== Protein PHOTOPERIOD-INDEPENDENT EARLY FLOWERING 1 (PIE1) in Arabidopsis thaliana ==

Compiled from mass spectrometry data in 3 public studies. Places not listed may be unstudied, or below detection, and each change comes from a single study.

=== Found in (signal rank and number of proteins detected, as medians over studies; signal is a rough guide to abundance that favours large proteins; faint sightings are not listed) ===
* seedling  #3000 of 5800 (1 study)

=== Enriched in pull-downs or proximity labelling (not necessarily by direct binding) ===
* histone H2B-TurboID pull-down vs nuclear TurboID-YFP control [biotin-labelled streptavidin pull-downs from transgenic Arabidopsis thaliana seedlings expressing nuclear TurboID-YFP]: 4.4x (n=3)
* CHR4 pull-down vs YFP alone [GFP-trap pull-downs from nuclei of Arabidopsis thaliana shoot tissue]: 8.6x (n=3)